# CPNE3 (Copine 3), Sus scrofa

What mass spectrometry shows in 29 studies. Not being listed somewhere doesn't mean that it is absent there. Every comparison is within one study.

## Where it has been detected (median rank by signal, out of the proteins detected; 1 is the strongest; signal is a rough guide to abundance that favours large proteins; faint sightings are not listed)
pituitary gland | #430 of 6400 (1 study)
proximal colon | #470 of 3500 (1 study)
peripheral blood mononuclear cells | #500 of 2800 (1 study)
airway leukocytes | #510 of 2400 (1 study)
left ventricle | #750 of 5000 (1 study)
lung | #740 of 4600 (1 study)
anterior pituitary cells | #890 of 6400 (1 study)
lung | #740 of 4200 (2 studies, 690 to 790)
IPEC-J2 cells | #540 of 2000 (1 study)
right ventricle | #880 of 5000 (1 study)
left atrium | #910 of 5200 (1 study)
heart | #650 of 2400 (1 study)
right atrium | #980 of 5200 (1 study)
articular cartilage | #320 of 520 (1 study)
IPEC-J2 cells (Sus scrofa with Salmonella enterica) | #640 of 2100 (1 study)
heart left ventricle | #700 of 2400 (2 studies, 600 to 810)
lung upper lobe | #840 of 2900 (1 study)
cecum | #940 of 3500 (1 study)
lung lower lobe | #910 of 3200 (1 study)
artery | #780 of 2100 (1 study)
stomach fundus | #840 of 2400 (1 study)
distal colon | #1100 of 3200 (1 study)
stomach pylorus | #1000 of 3000 (1 study)
granulosa cells | #1200 of 3700 (2 studies, 1000 to 1300)
endometrium | #1400 of 5100 (1 study)
pancreas | #1500 of 6000 (1 study)
liver | #1500 of 5600 (1 study)
ileum | #1200 of 3300 (1 study)
kidney | #1200 of 3300 (1 study)
breast | #1000 of 2200 (1 study)
longissimus dorsi muscle | #1700 of 5100 (1 study)
skeletal muscle | #1400 of 3000 (1 study)
fermented sausage (Sus scrofa with Lactococcus lactis) | #1200 of 1900 (1 study)
caudate nucleus | #2000 of 5100 (1 study)
jejunum | #1700 of 3500 (1 study)
cerebral cortex | #1900 of 4600 (1 study)
duodenum | #1900 of 3500 (1 study)

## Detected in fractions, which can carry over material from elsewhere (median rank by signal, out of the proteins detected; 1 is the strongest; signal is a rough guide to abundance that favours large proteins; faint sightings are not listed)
gastric parietal cells, tubulovesicles | #120 of 2400 (1 study)
gastric parietal cells, stimulation-associated vesicles | #120 of 2400 (1 study)
seminal plasma, extracellular vesicles | #290 of 1700 (3 studies, 130 to 310)